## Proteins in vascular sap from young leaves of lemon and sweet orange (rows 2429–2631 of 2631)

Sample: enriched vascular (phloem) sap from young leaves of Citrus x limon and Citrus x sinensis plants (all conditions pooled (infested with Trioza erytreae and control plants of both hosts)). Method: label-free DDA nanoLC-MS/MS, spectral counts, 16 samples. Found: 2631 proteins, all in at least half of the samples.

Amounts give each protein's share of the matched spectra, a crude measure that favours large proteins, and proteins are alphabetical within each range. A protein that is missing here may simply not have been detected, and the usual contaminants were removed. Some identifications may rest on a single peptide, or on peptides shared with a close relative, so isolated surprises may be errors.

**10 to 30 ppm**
{"gene": "CISIN_1g0002321mg", "protein": "SEC7 domain-containing protein"}
{"gene": "CISIN_1g0002574mg", "protein": "Mon2_C domain-containing protein"}
{"gene": "CISIN_1g000334mg", "protein": "UDP-glucose:glycoprotein glucosyltransferase"}
{"gene": "CISIN_1g000335mg", "protein": "BAH domain-containing protein"}
{"gene": "CISIN_1g000338mg", "protein": "Mediator complex subunit 23"}
{"gene": "CISIN_1g000420mg", "protein": "Myosin-17-like"}
{"gene": "CISIN_1g000969mg", "protein": "Chorein_N domain-containing protein"}
{"gene": "CISIN_1g0010394mg", "protein": "WD_REPEATS_REGION domain-containing protein"}
{"gene": "CISIN_1g001061mg", "protein": "Alpha-mannosidase"}
{"gene": "CISIN_1g001186mg", "protein": "CCHC-type domain-containing protein"}
{"gene": "CISIN_1g001482mg", "protein": "GB1/RHD3-type G domain-containing protein"}
{"gene": "CISIN_1g0016363mg", "protein": "diphosphoinositol-pentakisphosphate 1-kinase"}
{"gene": "CISIN_1g001964mg", "protein": "MHD1 domain-containing protein"}
{"gene": "CISIN_1g0019652mg", "protein": "Tr-type G domain-containing protein"}
{"gene": "CISIN_1g0020792mg", "protein": "Glycosyl hydrolase family 13 catalytic domain-containing protein"}
{"gene": "CISIN_1g0021841mg", "protein": "RNA helicase"}
{"gene": "CISIN_1g002252mg", "protein": "Probable alanine--tRNA ligase, chloroplastic"}
{"gene": "CISIN_1g002487mg", "protein": "S1 motif domain-containing protein"}
{"gene": "CISIN_1g002574mg", "protein": "LRRNT_2 domain-containing protein"}
{"gene": "CISIN_1g0032302mg", "protein": "Alpha-amylase_C domain-containing protein"}
{"gene": "CISIN_1g0034991mg", "protein": "AAA+ ATPase domain-containing protein"}
{"gene": "CISIN_1g003865mg", "protein": "C2H2-type domain-containing protein"}
{"gene": "CISIN_1g004200mg", "protein": "DUF7963 domain-containing protein"}
{"gene": "CISIN_1g0042302mg", "protein": "H(+)-exporting diphosphatase"}
{"gene": "CISIN_1g004296mg", "protein": "Uncharacterized protein"}
{"gene": "CISIN_1g0043291mg", "protein": "WD_REPEATS_REGION domain-containing protein"}
{"gene": "CISIN_1g0048602mg", "protein": "Uncharacterized protein"}
{"gene": "CISIN_1g0048902mg", "protein": "Uncharacterized protein"}
{"gene": "CISIN_1g004913mg", "protein": "PX domain-containing protein"}
{"gene": "CISIN_1g0052792mg", "protein": "beta-fructofuranosidase"}
{"gene": "CISIN_1g005291mg", "protein": "RNA helicase"}
{"gene": "CISIN_1g006047mg", "protein": "AMP-binding domain-containing protein"}
{"gene": "CISIN_1g006189mg", "protein": "XS domain-containing protein"}
{"gene": "CISIN_1g006334mg", "protein": "DCD domain-containing protein"}
{"gene": "CISIN_1g006793mg", "protein": "Malectin_like domain-containing protein"}
{"gene": "CISIN_1g006943mg", "protein": "K Homology domain-containing protein"}
{"gene": "CISIN_1g007014mg", "protein": "Endoglucanase"}
{"gene": "CISIN_1g007278mg", "protein": "Lipase_3 domain-containing protein"}
{"gene": "CISIN_1g0074132mg", "protein": "Signal recognition particle subunit SRP68"}
{"gene": "CISIN_1g007586mg", "protein": "Coronatine-insensitive protein 1"}
{"gene": "CISIN_1g007745mg", "protein": "Glucose-6-phosphate 1-dehydrogenase"}
{"gene": "CISIN_1g007806mg", "protein": "Low-temperature-induced 65 kDa protein"}
{"gene": "CISIN_1g007830mg", "protein": "Pectinesterase"}
{"gene": "CISIN_1g008030mg", "protein": "Beta-amylase"}
{"gene": "CISIN_1g008171mg", "protein": "non-specific serine/threonine protein kinase"}
{"gene": "CISIN_1g0082521mg", "protein": "FAD-binding PCMH-type domain-containing protein"}
{"gene": "CISIN_1g008431mg", "protein": "Protein kinase domain-containing protein"}
{"gene": "CISIN_1g0085712mg", "protein": "Nop domain-containing protein"}
{"gene": "CISIN_1g00870321mg", "protein": "Uncharacterized protein"}
{"gene": "CISIN_1g008989mg", "protein": "peptidylprolyl isomerase"}
{"gene": "CISIN_1g009383mg", "protein": "Transmembrane protein"}
{"gene": "CISIN_1g0093922mg", "protein": "laccase"}
{"gene": "CISIN_1g009700mg", "protein": "Importin subunit alpha"}
{"gene": "CISIN_1g0097281mg", "protein": "Phospho-2-dehydro-3-deoxyheptonate aldolase"}
{"gene": "CISIN_1g009857mg", "protein": "IST1-like protein"}
{"gene": "CISIN_1g0099861mg", "protein": "USP domain-containing protein"}
{"gene": "CISIN_1g010020mg", "protein": "Lyase_1 domain-containing protein"}
{"gene": "CISIN_1g0100343mg", "protein": "Uncharacterized protein"}
{"gene": "CISIN_1g010260mg", "protein": "Uncharacterized protein"}
{"gene": "CISIN_1g010324mg", "protein": "WD40 repeat-containing protein SMU1"}
{"gene": "CISIN_1g010417mg", "protein": "Protein phosphatase"}
{"gene": "CISIN_1g011447mg", "protein": "Uncharacterized protein"}
{"gene": "CISIN_1g011468mg", "protein": "X8 domain-containing protein"}
{"gene": "CISIN_1g011566mg", "protein": "Peptidase A1 domain-containing protein"}
{"gene": "CISIN_1g011832mg", "protein": "Glycosyltransferase"}
{"gene": "CISIN_1g011937mg", "protein": "E1_dh domain-containing protein"}
{"gene": "CISIN_1g012277mg", "protein": "Glycosyltransferase"}
{"gene": "CISIN_1g0124231mg", "protein": "Arf-GAP domain-containing protein"}
{"gene": "CISIN_1g012433mg", "protein": "sulfate adenylyltransferase"}
{"gene": "CISIN_1g012554mg", "protein": "NTF2 domain-containing protein"}
{"gene": "CISIN_1g012716mg", "protein": "Beta-glucosidase"}
{"gene": "CISIN_1g0128611mg", "protein": "Uncharacterized protein"}
{"gene": "CISIN_1g0129782mg", "protein": "tRNA (adenine(58)-N(1))-methyltransferase non-catalytic subunit TRM6"}
{"gene": "CISIN_1g013311mg", "protein": "W2 domain-containing protein"}
{"gene": "CISIN_1g013774mg", "protein": "Peptidase A1 domain-containing protein"}
{"gene": "CISIN_1g015179mg", "protein": "Cellulase domain-containing protein"}
{"gene": "CISIN_1g0152641mg", "protein": "Asp_protease domain-containing protein"}
{"gene": "CISIN_1g015820mg", "protein": "3-hydroxyisobutyryl-CoA hydrolase"}
{"gene": "CISIN_1g0158381mg", "protein": "Methionine aminopeptidase"}
{"gene": "CISIN_1g016130mg", "protein": "TCP domain-containing protein"}
{"gene": "CISIN_1g016234mg", "protein": "Tyrosine-protein phosphatase domain-containing protein"}
{"gene": "CISIN_1g0162582mg", "protein": "RING-type domain-containing protein"}
{"gene": "CISIN_1g016457mg", "protein": "WD_REPEATS_REGION domain-containing protein"}
{"gene": "CISIN_1g016598mg", "protein": "CREG-like beta-barrel domain-containing protein"}
{"gene": "CISIN_1g016627mg", "protein": "Nudix hydrolase domain-containing protein"}
{"gene": "CISIN_1g016857mg", "protein": "G-patch domain-containing protein"}
{"gene": "CISIN_1g016870mg", "protein": "BRISC and BRCA1-A complex member 2"}
{"gene": "CISIN_1g016976mg", "protein": "AT-hook motif nuclear-localized protein"}
{"gene": "CISIN_1g0171851mg", "protein": "GDSL esterase/lipase"}
{"gene": "CISIN_1g017209mg", "protein": "Alpha-taxilin"}
{"gene": "CISIN_1g017467mg", "protein": "SH3 domain-containing protein"}
{"gene": "CISIN_1g0178622mg", "protein": "Uncharacterized protein"}
{"gene": "CISIN_1g018483mg", "protein": "UDP-glycosyltransferases domain-containing protein"}
{"gene": "CISIN_1g0187342mg", "protein": "Protein kinase domain-containing protein"}
{"gene": "CISIN_1g018769mg", "protein": "GalP_UDP_transf domain-containing protein"}
{"gene": "CISIN_1g018973mg", "protein": "Thioredoxin domain-containing protein"}
{"gene": "CISIN_1g019699mg", "protein": "PABS domain-containing protein"}
{"gene": "CISIN_1g019903mg", "protein": "Geranylgeranyl pyrophosphate synthase"}
{"gene": "CISIN_1g020097mg", "protein": "Geranylgeranyl transferase type-1 subunit beta"}
{"gene": "CISIN_1g020236mg", "protein": "PALP domain-containing protein"}
{"gene": "CISIN_1g020378mg", "protein": "Hist_deacetyl domain-containing protein"}
{"gene": "CISIN_1g020626mg", "protein": "TauD domain-containing protein"}
{"gene": "CISIN_1g020924mg", "protein": "Epimerase domain-containing protein"}
{"gene": "CISIN_1g020936mg", "protein": "RPOLD domain-containing protein"}
{"gene": "CISIN_1g020999mg", "protein": "AT-hook motif nuclear-localized protein"}
{"gene": "CISIN_1g021118mg", "protein": "Peroxidase"}
{"gene": "CISIN_1g0219111mg", "protein": "Fibrillarin"}
{"gene": "CISIN_1g0219112mg", "protein": "Fibrillarin"}
{"gene": "CISIN_1g0220081mg", "protein": "Inositol polyphosphate multikinase"}
{"gene": "CISIN_1g022070mg", "protein": "Protein-L-isoaspartate O-methyltransferase"}
{"gene": "CISIN_1g022321mg", "protein": "UDPGT domain-containing protein"}
{"gene": "CISIN_1g022405mg", "protein": "Xyloglucan endotransglucosylase/hydrolase"}
{"gene": "CISIN_1g022663mg", "protein": "ABC transporter domain-containing protein"}
{"gene": "CISIN_1g022966mg", "protein": "Uncharacterized protein"}
{"gene": "CISIN_1g0235032mg", "protein": "Ribulose-phosphate 3-epimerase"}
{"gene": "CISIN_1g023526mg", "protein": "Proteasome assembly chaperone 2"}
{"gene": "CISIN_1g023533mg", "protein": "Fe2OG dioxygenase domain-containing protein"}
{"gene": "CISIN_1g0236432mg", "protein": "WD_REPEATS_REGION domain-containing protein"}
{"gene": "CISIN_1g023895mg", "protein": "Nudix hydrolase domain-containing protein"}
{"gene": "CISIN_1g023969mg", "protein": "Uncharacterized protein"}
{"gene": "CISIN_1g024064mg", "protein": "RNase_PH domain-containing protein"}
{"gene": "CISIN_1g024122mg", "protein": "ATP-dependent Clp protease proteolytic subunit"}
{"gene": "CISIN_1g024467mg", "protein": "WHY domain class transcription factor"}
{"gene": "CISIN_1g024892mg", "protein": "ATP synthase delta chain, chloroplastic"}
{"gene": "CISIN_1g0251062mg", "protein": "F-actin-capping protein subunit beta"}
{"gene": "CISIN_1g0258791mg", "protein": "Uncharacterized protein"}
{"gene": "CISIN_1g0260312mg", "protein": "NAP1-related protein 2"}
{"gene": "CISIN_1g026373mg", "protein": "PHD finger protein ALFIN-LIKE"}
{"gene": "CISIN_1g026458mg", "protein": "S1 domain-containing protein"}
{"gene": "CISIN_1g026790mg", "protein": "Clp_N domain-containing protein"}
{"gene": "CISIN_1g027364mg", "protein": "Calcyclin-binding protein"}
{"gene": "CISIN_1g027536mg", "protein": "Germin-like protein"}
{"gene": "CISIN_1g027664mg", "protein": "ADH_zinc_N domain-containing protein"}
{"gene": "CISIN_1g027720mg", "protein": "Uncharacterized protein"}
{"gene": "CISIN_1g028236mg", "protein": "Peptidylprolyl isomerase"}
{"gene": "CISIN_1g028831mg", "protein": "Uncharacterized protein"}
{"gene": "CISIN_1g028960mg", "protein": "DnaJ_C domain-containing protein"}
{"gene": "CISIN_1g028962mg", "protein": "Photosystem II reaction center Psb28 protein"}
{"gene": "CISIN_1g029329mg", "protein": "Enoyl-CoA hydratase"}
{"gene": "CISIN_1g029405mg", "protein": "MD-2-related lipid-recognition domain-containing protein"}
{"gene": "CISIN_1g029436mg", "protein": "PMEI domain-containing protein"}
{"gene": "CISIN_1g029481mg", "protein": "Uncharacterized GPI-anchored protein At5g19230-like domain-containing protein"}
{"gene": "CISIN_1g029509mg", "protein": "Large ribosomal subunit protein bL27c"}
{"gene": "CISIN_1g029752mg", "protein": "Translation machinery-associated protein 22"}
{"gene": "CISIN_1g030809mg", "protein": "Large ribosomal subunit protein uL29c"}
{"gene": "CISIN_1g031202mg", "protein": "Usp domain-containing protein"}
{"gene": "CISIN_1g031319mg", "protein": "UBIQUITIN_CONJUGAT_2 domain-containing protein"}
{"gene": "CISIN_1g031879mg", "protein": "GST C-terminal domain-containing protein"}
{"gene": "CISIN_1g031906mg", "protein": "HMG box domain-containing protein"}
{"gene": "CISIN_1g032195mg", "protein": "S1-like domain-containing protein"}
{"gene": "CISIN_1g032207mg", "protein": "Enoyl-CoA hydratase"}
{"gene": "CISIN_1g032493mg", "protein": "50S ribosomal protein L31"}
{"gene": "CISIN_1g032863mg", "protein": "Small nuclear ribonucleoprotein Sm D3"}
{"gene": "CISIN_1g033015mg", "protein": "Mitochondrial glycoprotein family protein"}
{"gene": "CISIN_1g0341312mg", "protein": "Signal recognition particle 9 kDa protein"}
{"gene": "CISIN_1g035432mg", "protein": "60S ribosomal protein L29"}
{"gene": "CISIN_1g0362642mg", "protein": "3-hydroxyisobutyrate dehydrogenase-like NAD-binding domain-containing protein"}
{"gene": "CISIN_1g036388mg", "protein": "Tropinone reductase"}
{"gene": "CISIN_1g0364011mg", "protein": "SMC_N domain-containing protein"}
{"gene": "CISIN_1g036615mg", "protein": "Exocyst subunit Exo70 family protein"}
{"gene": "CISIN_1g036834mg", "protein": "Glutathione S-transferase"}
{"gene": "CISIN_1g037117mg", "protein": "Malonyl-CoA decarboxylase C-terminal domain-containing protein"}
{"gene": "CISIN_1g037749mg", "protein": "Tyrosine--tRNA ligase"}
{"gene": "CISIN_1g037925mg", "protein": "Beta-galactosidase"}
{"gene": "CISIN_1g038396mg", "protein": "Receptor-like protein 12"}
{"gene": "CISIN_1g038598mg", "protein": "laccase"}
{"gene": "CISIN_1g039030mg", "protein": "Allene oxide synthase"}
{"gene": "CISIN_1g039491mg", "protein": "Helicase ATP-binding domain-containing protein"}
{"gene": "CISIN_1g040138mg", "protein": "Uncharacterized protein"}
{"gene": "CISIN_1g040290mg", "protein": "Uncharacterized protein"}
{"gene": "CISIN_1g040957mg", "protein": "Cyclic nucleotide-binding domain-containing protein"}
{"gene": "CISIN_1g040967mg", "protein": "Uncharacterized protein"}
{"gene": "CISIN_1g0415082mg", "protein": "Rab-GAP TBC domain-containing protein"}
{"gene": "CISIN_1g041707mg", "protein": "Large ribosomal subunit protein bL17c"}
{"gene": "CISIN_1g041736mg", "protein": "Cell wall hydroxyproline-rich glycoprotein"}
{"gene": "CISIN_1g041849mg", "protein": "ATP-dependent Clp protease proteolytic subunit"}
{"gene": "CISIN_1g042318mg", "protein": "CAF17 C-terminal domain-containing protein"}
{"gene": "CISIN_1g0423581mg", "protein": "30S ribosomal protein S9, chloroplastic"}
{"gene": "CISIN_1g0424472mg", "protein": "Pectate lyase superfamily protein domain-containing protein"}
{"gene": "CISIN_1g0426561mg", "protein": "Uncharacterized protein"}
{"gene": "CISIN_1g042753mg", "protein": "Glycosyltransferase"}
{"gene": "CISIN_1g043218mg", "protein": "Glutathione S-transferase"}
{"gene": "CISIN_1g044090mg", "protein": "Tubulin domain-containing protein"}
{"gene": "CISIN_1g044290mg", "protein": "Uncharacterized protein"}
{"gene": "CISIN_1g044458mg", "protein": "O-methyltransferase domain-containing protein"}
{"gene": "CISIN_1g044483mg", "protein": "Uncharacterized protein"}
{"gene": "CISIN_1g044675mg", "protein": "Dirigent protein"}
{"gene": "CISIN_1g0447212mg", "protein": "NmrA domain-containing protein"}
{"gene": "CISIN_1g0448911mg", "protein": "Fe2OG dioxygenase domain-containing protein"}
{"gene": "CISIN_1g045164mg", "protein": "Peroxidase"}
{"gene": "CISIN_1g0455451mg", "protein": "Pribosyltran domain-containing protein"}
{"gene": "CISIN_1g045848mg", "protein": "Chloride conductance regulatory protein ICln"}
{"gene": "CISIN_1g045898mg", "protein": "Anaphase-promoting complex subunit 4 WD40 domain-containing protein"}
{"gene": "CISIN_1g046127mg", "protein": "tRNA-synt_1g domain-containing protein"}
{"gene": "CISIN_1g046151mg", "protein": "Abscisic acid receptor PYL1"}
{"gene": "CISIN_1g046334mg", "protein": "Abhydrolase_3 domain-containing protein"}
{"gene": "CISIN_1g047916mg", "protein": "Uncharacterized protein"}
{"gene": "CISIN_1g048209mg", "protein": "AB hydrolase-1 domain-containing protein"}
{"gene": "CISIN_1g048467mg", "protein": "Aldo_ket_red domain-containing protein"}
{"gene": "CISIN_1g048791mg", "protein": "Protein kinase domain-containing protein"}
{"gene": "HMG", "protein": "Group B HMG-box protein"}
{"gene": "psaDb", "protein": "PSI reaction center subunit II"}
{"gene": "TPS1", "protein": "Terpene synthase 1"}